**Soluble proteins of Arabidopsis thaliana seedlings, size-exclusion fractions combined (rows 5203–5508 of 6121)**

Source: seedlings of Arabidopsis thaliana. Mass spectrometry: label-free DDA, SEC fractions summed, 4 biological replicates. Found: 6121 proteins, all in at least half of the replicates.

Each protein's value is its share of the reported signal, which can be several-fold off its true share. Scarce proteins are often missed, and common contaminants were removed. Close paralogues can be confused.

Pseudouridine synthase family protein (At5g14460) [AT5G14460]: 0.53 ppm; ADP-ribosylation factor C1 (AT3G22950.2): 0.53 ppm; Serine/threonine protein phosphatase 2A 57 kDa regulatory subunit B' alpha isoform (B'ALPHA) [O04375]: 0.53 ppm; UDP-glycosyltransferase 85A5 (UGT85A5) [Q9LMF0]: 0.53 ppm; Aquaporin PIP2-7 (PIP2-7) [P93004]: 0.53 ppm; Dirigent protein 7 (DIR7) [Q9LID5]: 0.53 ppm; Plasma membrane-associated cation-binding protein 2 (PCAP2) [Q9LU05]: 0.53 ppm, seen in 3 of 4; 2-methyl-6-phytyl-1,4-hydroquinone methyltransferase, chloroplastic (VTE3) [Q9LY74]: 0.53 ppm; 2-oxoglutarate (2OG) and Fe(II)-dependent oxygenase superfamily protein (At4g13400) [AT4G13400]: 0.53 ppm; Beta-hexosaminidase 3 (HEXO3) [Q8L7S6]: 0.53 ppm; Double-strand break repair protein MRE11 (MRE11) [Q9XGM2]: 0.52 ppm; zinc knuckle (CCHC-type) family protein (AT3G43590.1): 0.52 ppm, seen in 3 of 4; Protein NBR1 homolog (NBR1) [Q9SB64]: 0.52 ppm.
DEAD-box ATP-dependent RNA helicase 21 (RH21) [P93008]: 0.52 ppm; Protein MEI2-like 1 (ML1) [Q8W4I9]: 0.52 ppm, seen in 3 of 4; Nuclear pore complex protein NUP107 (NUP107) [Q8L748]: 0.52 ppm; REF/SRPP-like protein At2g47780 (At2g47780) [O82246]: 0.52 ppm; Peptide methionine sulfoxide reductase B7 (MSRB7/MSRB8) [Q8VY86]: 0.52 ppm, seen in 3 of 4; Glycerophosphodiester phosphodiesterase GDPDL5 (GDPDL5) [F4JEQ1]: 0.52 ppm, seen in 3 of 4; SH3 domain-containing protein 3 (SH3P3) [Q8L7W0]: 0.52 ppm; Cycloartenol synthase (CAS1) [P38605]: 0.52 ppm; DExH-box ATP-dependent RNA helicase DExH3 (At1g48650) [F4HYJ7]: 0.52 ppm, seen in 3 of 4; S-adenosyl-L-methionine-dependent methyltransferases superfamily protein (At5g44170) [AT5G44170]: 0.52 ppm; Vacuolar protein-sorting-associated protein 37 homolog 1 (VPS37-1) [Q9SCP9]: 0.52 ppm; SWI/SNF complex subunit SWI3D (SWI3D) [Q8VY05]: 0.52 ppm; Protein NETWORKED 1D (NET1D) [F4HZB5]: 0.52 ppm, seen in 3 of 4.
Glycosyl hydrolase family protein (AT3G47010): 0.52 ppm; Trehalose-phosphate phosphatase B (TPPB) [Q9C9S4]: 0.52 ppm; Probable histone H2A.2 (At3g20670) [Q9LHQ5]: 0.51 ppm; Nuclear pore complex protein NUP54 (NUP54) [Q8GYF7]: 0.51 ppm; B3 domain-containing protein REM19 (REM19) [Q9XIB5]: 0.51 ppm; hAT transposon superfamily (AT3G22220): 0.51 ppm; Sm-like protein LSM1B (LSM1B) [Q8LFL8]: 0.51 ppm; Serine/threonine protein phosphatase 2A 57 kDa regulatory subunit B' theta isoform (B'THETA) [Q8LF36]: 0.51 ppm; Probable methyltransferase PMT2 (At1g26850) [B9DFI7]: 0.5 ppm; Nuclear pore complex protein NUP58 (NUP58) [Q8RWH9]: 0.5 ppm; AAA-type ATPase family protein / ankyrin repeat family protein (At3g24530) [AT3G24530]: 0.5 ppm; Factor of DNA methylation 1 (FDM1) [Q9S9P3]: 0.5 ppm; Methylesterase 9 (MES9) [O23171]: 0.5 ppm, seen in 3 of 4.
Histone-lysine N-methyltransferase ASHR2 (ASHR2) [Q9ZUM9]: 0.5 ppm; Probable disease resistance protein At5g45490 (At5g45490) [Q9FHI7]: 0.5 ppm, seen in 2 of 4; Reticulon-like protein B5 (RTNLB5) [O82352]: 0.5 ppm; Kinesin-like protein KIN-7D, mitochondrial (KIN7D) [Q8W5R5]: 0.49 ppm; Nucleolar protein (At1g63810) [AT1G63810]: 0.49 ppm; Aquaporin PIP1-2 (PIP1-2) [Q06611]: 0.49 ppm; Prolyl 4-hydroxylase 5 (P4H5) [Q24JN5]: 0.49 ppm, seen in 3 of 4; Nonsense-mediated mRNA decay factor SMG7 (SMG7) [A9QM73]: 0.49 ppm, seen in 3 of 4; unknown protein (At5g47940) [AT5G47940]: 0.49 ppm; unknown protein (At1g18850) [AT1G18850]: 0.49 ppm; Pyruvate decarboxylase 3 (PDC3) [Q9M039]: 0.49 ppm; Cyclin-dependent kinase C-2 (CDKC-2/CDKC-1) [Q8W4P1]: 0.49 ppm; Embryo-specific protein ATS3 (ATS3) [Q9LYP6]: 0.48 ppm.
Polyamine oxidase 2 (PAO2) [Q9SKX5]: 0.48 ppm, seen in 3 of 4; Thiohydroximate-O-sulfate sulfur/sulfate-lyase (nitrile-forming) NSP2 (NSP2) [O49326]: 0.48 ppm; Malonyl-CoA:anthocyanidin 5-O-glucoside-6''-O-malonyltransferase (5MAT) [Q9LJB4]: 0.48 ppm; Peroxisome biogenesis protein 19-2 (PEX19-2) [Q94EI3]: 0.48 ppm; Double-stranded RNA-binding protein 2 (DRB2) [Q9SKN2]: 0.48 ppm; UDP-glycosyltransferase 90A1 (UGT90A1) [Q9ZVX4]: 0.48 ppm; WD40 repeat-containing protein HOS15 (HOS15) [Q9FN19]: 0.48 ppm; Flowering time control protein FY (FY) [Q6NLV4]: 0.48 ppm; Protein CANDIDATE G-PROTEIN COUPLED RECEPTOR 7 (CAND7) [F4JY11]: 0.47 ppm; Mitochondrial outer membrane protein porin 2 (VDAC2) [Q9FJX3]: 0.47 ppm; RNA polymerase III subunit RPC82 family protein (At3g49000) [AT3G49000]: 0.47 ppm; Nucleolar complex-associated protein 3 (NOC3) [F4IDJ0]: 0.47 ppm, seen in 2 of 4; AUGMIN subunit 7 (AUG7) [Q0WTP1]: 0.47 ppm.
tRNA (mnm(5)s(2)U34)-methyltransferase, chloroplastic (At1g16445) [Q8GUP2]: 0.47 ppm; DNA ligase 4 (LIG4) [Q9LL84]: 0.47 ppm; Sec-independent protein translocase protein TATA, chloroplastic (TATA) [Q9LKU2]: 0.47 ppm; CRS2-associated factor 2, chloroplastic (At1g23400) [Q9LDA9]: 0.47 ppm; Sas10/Utp3/C1D family (AT1G07840): 0.47 ppm; Glucan endo-1,3-beta-glucosidase 12 (At4g29360) [Q8VYE5]: 0.47 ppm, seen in 3 of 4; P-loop containing nucleoside triphosphate hydrolases superfamily protein (At3g03060) [AT3G03060]: 0.47 ppm, seen in 3 of 4; Basic-leucine zipper (bZIP) transcription factor family protein (At1g06070) [AT1G06070]: 0.47 ppm; FAD/NAD(P)-binding oxidoreductase family protein (AT3G24200.1): 0.46 ppm; Two-component response regulator ARR1 (ARR1) [Q940D0]: 0.46 ppm, seen in 3 of 4; unknown protein (At1g16520) [AT1G16520]: 0.46 ppm; Holliday junction resolvase MOC1, chloroplastic (MOC1) [Q8GWA2]: 0.46 ppm; Protein TONNEAU 1a (TON1A) [Q9FQ25]: 0.46 ppm, seen in 3 of 4.
Probable leucine-rich repeat receptor-like serine/threonine-protein kinase At3g14840 (LRR-RLK) [C0LGN2]: 0.46 ppm, seen in 3 of 4; Vacuolar protein sorting-associated protein 60.1 (VPS60-1) [Q9LPN5]: 0.46 ppm; Probable dolichyl-diphosphooligosaccharide--protein glycosyltransferase subunit 3B (OST3B) [Q9SYB5]: 0.46 ppm; cytochrome P450, family 706, subfamily A, polypeptide 6 (AT4G12320.1): 0.46 ppm; Paired amphipathic helix protein Sin3-like 4 (SNL4) [O04539]: 0.46 ppm; Ras-related protein RABA5c (RABA5C/RABA5E) [P28187]: 0.46 ppm; DNAJ protein JJJ1 homolog (JJJ1) [Q9C911]: 0.46 ppm, seen in 3 of 4; Serine carboxypeptidase-like 7 (SCPL7) [Q9SQX6]: 0.45 ppm; saposin B domain-containing protein (At3g51730) [AT3G51730]: 0.45 ppm, seen in 3 of 4; ADP-glucose pyrophosphorylase family protein (At2g04650) [AT2G04650]: 0.45 ppm; hydroxyproline-rich glycoprotein family protein (AT1G73840.1): 0.45 ppm; DEAD-box ATP-dependent RNA helicase 52 (RH52) [Q9M2F9]: 0.45 ppm; Nuclear intron maturase 2, mitochondrial (NMAT2) [Q9FJR9]: 0.45 ppm, seen in 2 of 4.
appr-1-p processing enzyme family protein (At1g69340) [AT1G69340]: 0.45 ppm; Protein MODIFIER OF SNC1 1 (MOS1) [Q9SB63]: 0.45 ppm; Transcription factor TCP21 (TCP21/TCP7) [Q9FTA2]: 0.45 ppm; Transmembrane 9 superfamily member 1 (TMN1) [Q940G0]: 0.45 ppm; Proline-rich spliceosome-associated (PSP) family protein / zinc knuckle (CCHC-type) family protein (AT5G38600.1): 0.45 ppm; Filament-like plant protein 4 (FPP4) [Q0WSY2]: 0.44 ppm; Structural maintenance of chromosomes protein 1 (SMC1) [Q6Q1P4]: 0.44 ppm; Jacalin-related lectin 8 (JAL8) [F4IB94]: 0.44 ppm; Transcription initiation factor TFIIE, beta subunit (At4g20330) [AT4G20330]: 0.44 ppm, seen in 3 of 4; S15/NS1, RNA-binding protein (AT1G80620.1): 0.44 ppm; LUC7 N_terminus domain-containing protein (AT5G51410.3): 0.44 ppm; Eukaryotic translation initiation factor 5A-1 (ELF5A-1) [Q9XI91]: 0.44 ppm; Cellulose synthase-like protein E1 (CSLE1) [Q8VZK9]: 0.44 ppm.
Protein phosphatase 2C 16 (HAB1) [Q9CAJ0]: 0.44 ppm; Pseudouridine synthase family protein (At3g06950) [AT3G06950]: 0.44 ppm; Outer envelope protein 61 (OEP61) [B7ZWR6]: 0.44 ppm, seen in 3 of 4; F-box protein At3g03040 (At3g03040) [Q9LDJ9]: 0.44 ppm; SOUL heme-binding family protein (AT2G37970.1): 0.44 ppm; Flowering time control protein FPA (FPA) [Q8LPQ9]: 0.44 ppm; Probable protein phosphatase 2C 5 (At1g09160) [O80492]: 0.44 ppm; Cysteine protease ATG4a (ATG4A) [Q8S929]: 0.43 ppm; unknown protein (At5g13260) [AT5G13260]: 0.43 ppm; BRAP2 RING ZnF UBP domain-containing protein 1 (BRIZ1) [E5KGE0]: 0.43 ppm; Photosystem I reaction center subunit III, chloroplastic (PSAF) [Q9SHE8]: 0.43 ppm; APO protein 2, chloroplastic (APO2) [Q8W4A5]: 0.43 ppm, seen in 3 of 4; P-loop containing nucleoside triphosphate hydrolases superfamily protein (At5g61450) [AT5G61450]: 0.43 ppm.
Late embryogenesis abundant protein At3g53040 (At3g53040) [Q9LF88]: 0.43 ppm, seen in 3 of 4; S-adenosyl-L-methionine-dependent methyltransferases superfamily protein (At5g38020) [AT5G38020]: 0.43 ppm; Transcription initiation factor TFIID subunit 15b (TAF15B) [Q94KD0]: 0.43 ppm, seen in 2 of 4; Nudix hydrolase 2 (NUDT2) [Q94B74]: 0.43 ppm, seen in 3 of 4; NADH dehydrogenase [ubiquinone] iron-sulfur protein 4, mitochondrial (FRO1) [Q9FJW4]: 0.43 ppm, seen in 3 of 4; Protein ELC (ELC) [Q9LHG8]: 0.43 ppm; Thioredoxin H1 (TRX1) [P29448]: 0.42 ppm; Outer envelope pore protein 16-1, chloroplastic (OEP161) [Q9ZV24]: 0.42 ppm; nitroreductase family protein (AT1G02020): 0.42 ppm; basic leucine-zipper 52 (AT1G06850.1): 0.42 ppm; xylem bark cysteine peptidase 3 (AT1G09850.1): 0.42 ppm, seen in 2 of 4; DNA-directed RNA polymerases II, IV and V subunit 6A (NRPB6A/NRPB6B) [Q9FJ98]: 0.42 ppm; Senescence/dehydration-associated protein At3g51250 (At3g51250) [Q9SD22]: 0.42 ppm.
Mitochondrial glycoprotein family protein (AT2G41600): 0.42 ppm, seen in 2 of 4; Replication factor C subunit 2 (RFC2) [Q9CAM7]: 0.42 ppm; FACT complex subunit SSRP1 (SSRP1) [Q05153]: 0.42 ppm, seen in 3 of 4; Calcium-transporting ATPase 4, endoplasmic reticulum-type (ECA4/ECA1) [Q9XES1]: 0.42 ppm; Zinc finger CCCH domain-containing protein 19 (NERD) [Q9SIV5]: 0.41 ppm; GDSL esterase/lipase EXL3 (EXL3) [Q94CH6]: 0.41 ppm; Cytochrome P450 98A3 (CYP98A3) [O22203]: 0.41 ppm, seen in 3 of 4; Restriction endonuclease, type II-like superfamily protein (AT1G67660): 0.41 ppm; O-Glycosyl hydrolases family 17 protein (At3g07320) [AT3G07320]: 0.41 ppm; Serine protease inhibitor, potato inhibitor I-type family protein (At5g43580) [AT5G43580]: 0.41 ppm, seen in 3 of 4; HXXXD-type acyl-transferase family protein (At5g07080) [AT5G07080]: 0.41 ppm; Abscisic acid receptor PYL5 (PYL5) [Q9FLB1]: 0.41 ppm, seen in 3 of 4; FUNCTIONS IN: molecular_function unknown (At3g49601) [AT3G49601]: 0.41 ppm.
Integral membrane Yip1 family protein (At5g27490) [AT5G27490]: 0.41 ppm; DEAD-box ATP-dependent RNA helicase 17 (RH17) [Q7XJN0]: 0.41 ppm, seen in 3 of 4; Zinc finger CCCH domain-containing protein 17 (At2g02160) [Q9ZUM0]: 0.41 ppm; BTB/POZ domain-containing protein At2g04740 (At2g04740) [Q9SJ85]: 0.41 ppm, seen in 3 of 4; RNA-binding (RRM/RBD/RNP motifs) family protein (At4g13860) [AT4G13860]: 0.41 ppm; Receptor-like protein kinase FERONIA (FER) [Q9SCZ4]: 0.41 ppm, seen in 3 of 4; Vacuolar protein sorting-associated protein 24 homolog 1 (VPS24-1) [Q9FFB3]: 0.41 ppm; Protein FAR1-RELATED SEQUENCE 5 (FRS5) [Q9SZL8]: 0.41 ppm; Sucrose synthase 3 (SUS3) [Q9M111]: 0.41 ppm; Heat stress transcription factor A-1a (HSFA1A) [P41151]: 0.4 ppm; Phosphatidylinositol 3,4,5-trisphosphate 3-phosphatase and protein-tyrosine-phosphatase PTEN2B (PTEN2B) [Q8H106]: 0.4 ppm; Small nuclear ribonucleoprotein family protein (At4g30330) [AT4G30330]: 0.4 ppm, seen in 3 of 4; Pentatricopeptide repeat-containing protein At1g02370, mitochondrial (At1g02370) [Q9FZ24]: 0.4 ppm.
protein-protein interaction regulator family protein (AT1G15200): 0.4 ppm; Protein BRI1-5 ENHANCED 1 (BEN1) [O22133]: 0.4 ppm; Plant UBX domain-containing protein 9 (PUX9) [Q4V3D3]: 0.4 ppm; Folylpolyglutamate synthase (FPGS2) [F4J2K2]: 0.4 ppm; Leucine-rich repeat (LRR) family protein (At5g12940) [AT5G12940]: 0.4 ppm, seen in 2 of 4; Regulator of nonsense transcripts UPF3 (UPF3) [Q9FVW4]: 0.4 ppm; Peroxidase 54 (PER54) [Q9FG34]: 0.4 ppm; 2-oxoisovalerate dehydrogenase subunit beta 1, mitochondrial (BCDH BETA1) [Q9SAV3]: 0.4 ppm; Protein ECERIFERUM 16 (CER16) [F4K8S5]: 0.39 ppm; Indole glucosinolate O-methyltransferase 2 (IGMT2/IGMT3) [Q9LPU7]: 0.39 ppm; RNA-binding (RRM/RBD/RNP motifs) family protein (AT5G46840.2): 0.39 ppm; Regulator of chromosome condensation (RCC1) family protein (At1g19880) [AT1G19880]: 0.39 ppm, seen in 2 of 4; Large ribosomal subunit protein uL16y (RPL10B) [Q08770]: 0.39 ppm, seen in 2 of 4.
Lysine-specific histone demethylase 1 homolog 1 (LDL1) [Q8VXV7]: 0.39 ppm; unknown protein (AT1G54920): 0.39 ppm; Phosphoribosylglycinamide formyltransferase, chloroplastic (PUR3) [P52422]: 0.39 ppm; Haloacid dehalogenase-like hydrolase (HAD) superfamily protein (At4g33140) [AT4G33140]: 0.39 ppm; Nicotinamidase 3 (NIC3) [Q9FMX8]: 0.39 ppm; Polyadenylate-binding protein 1 (PABN1) [Q93VI4]: 0.39 ppm; Disease resistance protein RML1B (RLM1B) [Q9CAK1]: 0.39 ppm; Probable calcium-binding protein CML21 (CML21) [Q52K82]: 0.39 ppm, seen in 3 of 4; Peroxidase 31 (PER31) [Q9LHA7]: 0.39 ppm, seen in 3 of 4; Transmembrane emp24 domain-containing protein p24beta3 (At3g22845) [Q9LIL4]: 0.38 ppm, seen in 3 of 4; Nuclear pore complex protein NUP155 (NUP155) [F4HXV6]: 0.38 ppm, seen in 3 of 4; Beta-amylase 7 (BAM7) [O80831]: 0.38 ppm; BRAP2 RING ZnF UBP domain-containing protein 2 (BRIZ2) [O80996]: 0.38 ppm.
AFG1-like ATPase family protein (At4g30490) [AT4G30490]: 0.38 ppm; Germin-like protein subfamily 2 member 2 (At1g02335) [Q9FZ27]: 0.38 ppm; Integral membrane HRF1 family protein (At3g59500) [AT3G59500]: 0.38 ppm; FLUCTUATING-LIGHT-ACCLIMATION protein 1, chloroplastic (FLAP1) [Q8RWI0]: 0.38 ppm, seen in 3 of 4; Vesicle-associated membrane protein 724 (VAMP724) [O23429]: 0.38 ppm; Cysteine protease XCP1 (XCP1) [O65493]: 0.38 ppm, seen in 3 of 4; pfkB-like carbohydrate kinase family protein (At1g06730) [AT1G06730]: 0.38 ppm; Probable choline kinase 3 (At4g09760) [Q9SZ92]: 0.38 ppm; CAP (Cysteine-rich secretory proteins, Antigen 5, and Pathogenesis-related 1 protein) superfamily protein (At5g66590) [AT5G66590]: 0.37 ppm; Probable receptor-like protein kinase At1g30570 (At1g30570) [Q9SA72]: 0.37 ppm; alpha/beta-Hydrolases superfamily protein (AT2G05260): 0.37 ppm; Histone H2B.6 (H2B/At3g46030) [O23629]: 0.37 ppm; Interactor of constitutive active ROPs 2, chloroplastic (ICR2) [Q9ZQC5]: 0.37 ppm.
Protein CURVATURE THYLAKOID 1A, chloroplastic (CURT1A) [O04616]: 0.37 ppm, seen in 2 of 4; RING/U-box superfamily protein (AT2G14835): 0.37 ppm; eukaryotic translation initiation factor SUI1 family protein (At1g71350) [AT1G71350]: 0.37 ppm; unknown protein (At1g73380) [AT1G73380]: 0.37 ppm; RNA-binding KH domain-containing protein (At5g08420) [AT5G08420]: 0.37 ppm; Monocopper oxidase-like protein SKS1 (SKS1) [Q8VXX5]: 0.37 ppm; AT-hook motif nuclear-localized protein 17 (AHL17) [Q9LTA2]: 0.37 ppm, seen in 3 of 4; Gamma-tubulin complex component 4 (GCP4) [Q9M350]: 0.37 ppm; Calmodulin-binding protein 60 B (CBP60B) [Q9FKL6]: 0.36 ppm; UDP-glycosyltransferase 73C3 (UGT73C3/UGT73C4) [Q9ZQ96]: 0.36 ppm; D-isomer specific 2-hydroxyacid dehydrogenase family protein (At2g45630) [AT2G45630]: 0.36 ppm, seen in 3 of 4; PAS domain-containing protein tyrosine kinase family protein (AT4G23050): 0.36 ppm; AT-hook motif nuclear-localized protein 14 (AHL14) [A1L4X7]: 0.36 ppm.
Probable arabinose 5-phosphate isomerase (SETH3) [Q9M1T1]: 0.36 ppm; Condensin-1 complex subunit CAP-D2 (CAP-D2) [A0A1I9LM04]: 0.36 ppm, seen in 3 of 4; Mitochondrial Rho GTPase 1 (MIRO1) [Q8RXF8]: 0.36 ppm; exocyst subunit exo70 family protein D3 (At3g14090) [AT3G14090]: 0.36 ppm; Phosphoglycerate mutase-like protein AT74H (At1g08940) [O04035]: 0.35 ppm; Pentatricopeptide repeat-containing protein At1g09900 (At1g09900) [Q3EDF8]: 0.35 ppm; Replication factor C subunit 5 (RFC5) [Q9CAQ8]: 0.35 ppm; Glucose and ribitol dehydrogenase homolog 2 (At3g05260) [Q9MA93]: 0.35 ppm; CLP protease regulatory subunit CLPX2, mitochondrial (CLPX2) [F4K7F6]: 0.35 ppm, seen in 3 of 4; 5-amino-6-(5-phospho-D-ribitylamino)uracil phosphatase, chloroplastic (PYRP2) [Q9LDD5]: 0.35 ppm; Casein kinase II subunit alpha-1 (CKA1) [Q08467]: 0.35 ppm; ATPase 3, plasma membrane-type (AHA3) [P20431]: 0.35 ppm; late embryogenesis abundant domain-containing protein / LEA domain-containing protein (At2g42560) [AT2G42560]: 0.35 ppm.
Hexokinase-2 (HXK2) [P93834]: 0.35 ppm, seen in 3 of 4; DNA-binding protein, putative (At2g03270) [AT2G03270]: 0.35 ppm; Septin and tuftelin-interacting protein 1 homolog 1 (STIPL1) [Q9SHG6]: 0.35 ppm; Protein arginine N-methyltransferase 1.6 (PRMT16) [Q944R7]: 0.35 ppm; AT-hook motif nuclear-localized protein 20 (AHL20) [Q8GWQ2]: 0.35 ppm; 25S rRNA (cytosine-C(5))-methyltransferase NSUN5 (NSUN5) [Q8GYE8]: 0.35 ppm; Filament-like plant protein 6 (FPP6) [Q9C698]: 0.34 ppm, seen in 3 of 4; Photosystem II CP47 reaction center protein (psbB) [P56777]: 0.34 ppm; Cysteine-rich receptor-like protein kinase 17 (CRK17) [Q8L710]: 0.34 ppm, seen in 3 of 4; Actin-related protein 9 (ARP9) [Q9LSW2]: 0.34 ppm; Probable inactive dual specificity protein phosphatase-like At4g18593 (At4g18593) [Q570P7]: 0.34 ppm; Protein kinase and PP2C-like domain-containing protein (At2g40860/At2g40870) [Q940A2]: 0.34 ppm; SEC12-like protein 2 (STL2P) [Q39221]: 0.34 ppm.
Anaphase-promoting complex subunit 10 (APC10) [Q9ZPW2]: 0.33 ppm; Protein OSB4, chloroplastic (OSB4) [Q9FYJ2]: 0.33 ppm; unknown protein (At5g56850) [AT5G56850]: 0.33 ppm; Probable serine/threonine protein phosphatase 2A regulatory subunit B''delta (B''DELTA) [Q9SLI8]: 0.33 ppm; HAD superfamily, subfamily IIIB acid phosphatase (At1g04040) [AT1G04040]: 0.33 ppm; Peptidyl-prolyl cis-trans isomerase CYP21-4 (CYP21-4) [Q9C835]: 0.33 ppm; Transcription factor SRM1 (SRM1) [Q9FNN6]: 0.33 ppm; TATA-binding protein-associated factor BTAF1 (BTAF1) [B5BT18]: 0.33 ppm; Berberine bridge enzyme-like 10 (At1g30720) [Q9SA87]: 0.33 ppm; Glutathione S-transferase U9 (GSTU9) [Q9FUT0]: 0.33 ppm, seen in 3 of 4; Sec20 family protein (At3g24315) [AT3G24315]: 0.33 ppm; Peptide chain release factor PrfB2, chloroplastic (PRFB2) [F4I532]: 0.33 ppm, seen in 3 of 4; E3 SUMO-protein ligase SIZ1 (SIZ1) [Q680Q4]: 0.33 ppm.
Syntaxin-51 (SYP51) [Q9SA23]: 0.33 ppm, seen in 3 of 4; Serine/threonine-protein phosphatase PP1 isozyme 6 (TOPP6) [P48486]: 0.33 ppm; Disease resistance protein RPP8 (RPP8) [Q8W4J9]: 0.33 ppm; Mitogen-activated protein kinase 7 (MPK7) [Q39027]: 0.33 ppm; Vesicle-associated protein 1-2 (PVA12) [Q9SHC8]: 0.33 ppm; AT5G08720.1: 0.33 ppm; Hypersensitive-induced response protein 3 (HIR3) [Q9SRH6]: 0.33 ppm; Ribosomal protein L12/ ATP-dependent Clp protease adaptor protein ClpS family protein (AT3G06040): 0.33 ppm, seen in 3 of 4; FUNCTIONS IN: molecular_function unknown (At2g46000) [AT2G46000]: 0.33 ppm; Flavonol synthase 3 (FLS3) [Q9FFQ5]: 0.32 ppm; 1-acyl-sn-glycerol-3-phosphate acyltransferase 2 (LPAT2) [Q8LG50]: 0.32 ppm; Mechanosensitive ion channel protein 9 (MSL9) [Q84M97]: 0.32 ppm; Cyclic pyranopterin monophosphate synthase, mitochondrial (CNX3) [Q39056]: 0.32 ppm.
NOT2 / NOT3 / NOT5 family (AT1G07705.1): 0.32 ppm; AT-hook motif nuclear-localized protein 24 (AHL24) [O49662]: 0.32 ppm; Probable serine/threonine-protein kinase SIS8 (SIS8) [Q9C9U5]: 0.32 ppm; DNA-directed RNA polymerase 3, chloroplastic (RPOT3) [O24600]: 0.32 ppm, seen in 3 of 4; DExH-box ATP-dependent RNA helicase DExH1 (At2g35920) [F4ILR7]: 0.32 ppm; S-adenosyl-L-methionine-dependent methyltransferases superfamily protein (At4g33120) [AT4G33120]: 0.32 ppm; Soluble inorganic pyrophosphatase 5 (PPA5) [O82597]: 0.32 ppm; Pirin-1 (PRN1) [Q9LX49]: 0.32 ppm, seen in 3 of 4; Protein TRANSPARENT TESTA GLABRA 1 (TTG1) [Q9XGN1]: 0.32 ppm; Acyl-CoA N-acyltransferases (NAT) superfamily protein (At2g32030) [AT2G32030]: 0.32 ppm, seen in 3 of 4; Probable histone H2A variant 3 (At1g52740/H2AV/At2g38810/…) [Q9C944]: 0.32 ppm; Calcium-transporting ATPase 1 (ACA1) [Q37145]: 0.32 ppm; Serine/arginine-rich splicing factor SR45 (SR45) [Q9SEE9]: 0.32 ppm, seen in 3 of 4.
RNA-binding KH domain-containing protein (At1g51580) [AT1G51580]: 0.32 ppm; Indole-3-acetic acid-amido synthetase GH3.3 (GH3.3/GH3.2) [O22190]: 0.32 ppm; Glycerol-3-phosphate dehydrogenase [NAD(+)] GPDHC1, cytosolic (GPDHC1) [O22216]: 0.32 ppm; Plant intracellular Ras-group-related LRR protein 1 (PIRL1) [Q9FFJ3]: 0.32 ppm; Peroxisomal membrane protein PEX14 (PEX14) [Q9FXT6]: 0.32 ppm; Photosystem II protein D1 (psbA) [P83755]: 0.32 ppm; Germin-like protein subfamily T member 1 (GLP1) [P92995]: 0.32 ppm, seen in 2 of 4; Mitochondrial intermembrane space import and assembly protein 40 homolog (MIA40) [Q8GYJ4]: 0.31 ppm, seen in 3 of 4; Protein prenylyltransferase superfamily protein (AT3G04830): 0.31 ppm; GDSL esterase/lipase At1g31550 (At1g31550) [Q9C857]: 0.31 ppm; Sucrose transport protein SUC1 (SUC1/SUC5) [Q39232]: 0.31 ppm; Nuclear transcription factor Y subunit B-8 (NFYB8) [Q8VYK4]: 0.31 ppm, seen in 3 of 4; Sphingosine-1-phosphate lyase (DPL1) [Q9C509]: 0.31 ppm.
Protein of unknown function, DUF538 (At5g46230) [AT5G46230]: 0.31 ppm; Lariat debranching enzyme (DBR1) [Q94K01]: 0.31 ppm; Cyclin-dependent kinase B1-1 (CDKB1-1) [P25859]: 0.31 ppm; Protein DCL homolog, chloroplastic (DCL) [Q9C642]: 0.31 ppm; AT-hook motif nuclear-localized protein 23 (AHL23) [O23620]: 0.31 ppm; Protein unc-13 homolog (PATROL1) [Q8RX56]: 0.31 ppm; Peptidyl-prolyl cis-trans isomerase CYP19-4 (CYP19-4) [Q8LDP4]: 0.3 ppm; 4-coumarate--CoA ligase 4 (4CL4) [Q9LU36]: 0.3 ppm; SWI/SNF complex subunit SWI3A (SWI3A) [Q8W475]: 0.3 ppm; E3 ubiquitin-protein ligase BRE1-like 2 (HUB2) [Q9C895]: 0.3 ppm, seen in 3 of 4; AT-hook motif nuclear-localized protein 11 (AHL11) [Q8L7L5]: 0.3 ppm, seen in 3 of 4; Pre-mRNA-splicing factor SLU7-B (SMP2) [O23174]: 0.3 ppm; TOM1-like protein 5 (TOL5) [Q9FFQ0]: 0.3 ppm, seen in 3 of 4.
Zinc finger CCCH domain-containing protein 30 (At2g41900) [P93755]: 0.3 ppm, seen in 2 of 4; Putative methylesterase 14, chloroplastic (MES14) [Q9FVW3]: 0.3 ppm, seen in 3 of 4; Cysteine protease ATG4b (ATG4B) [Q9M1Y0]: 0.3 ppm; temperature sensing protein-related (AT4G05440.1): 0.3 ppm; Endoribonuclease Dicer homolog 1 (DCL1) [Q9SP32]: 0.3 ppm; Zinc finger protein BRUTUS (BTS) [Q8LPQ5]: 0.29 ppm; Autophagy-related protein 8e (ATG8E) [Q8S926]: 0.29 ppm.